## Tryptophan and indole metabolites in human BT549 triple-negative breast cancer cells grown in suspension

BT549 is a human triple-negative breast cancer cell line. Here it was grown in forced suspension on poly-HEMA-coated plates, a condition that raises the tryptophan-degrading enzyme TDO2, and then given DMSO vehicle for 48 hours. Cell extracts were analysed with a targeted panel of tryptophan-derived metabolites covering the kynurenine, serotonin and indole branches.

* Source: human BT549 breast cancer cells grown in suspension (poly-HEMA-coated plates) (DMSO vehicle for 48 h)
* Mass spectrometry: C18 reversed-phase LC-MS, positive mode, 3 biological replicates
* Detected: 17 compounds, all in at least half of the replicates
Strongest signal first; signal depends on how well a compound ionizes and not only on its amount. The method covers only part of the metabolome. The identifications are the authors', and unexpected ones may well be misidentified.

Tryptophan; Kynurenine or Formyl-5-hydroxykynurenamine; Picolinic acid; N-Formylkynurenine; 5-Hydroxyindoleacetic acid; 2-Aminomuconic acid; 3-Methyleneoxindole; 6-Hydroxykynurenic acid; gamma-Oxalocrotonic acid; Indole; Anthranilic acid; Tryptamine; Indolepyruvic acid; 5-Hydroxytryptophan; Kynurenic acid.
Indole-3-acetaldehyde; Hydroxyindoleacetylglycine.

Only tryptophan and its breakdown products are reported, so this is a pathway panel rather than a survey of the whole metabolome. Kynurenine-pathway products such as N-formylkynurenine and picolinic acid are readily detected alongside tryptophan. Kynurenine has the same formula as formyl-5-hydroxykynurenamine, so this method cannot tell the two apart.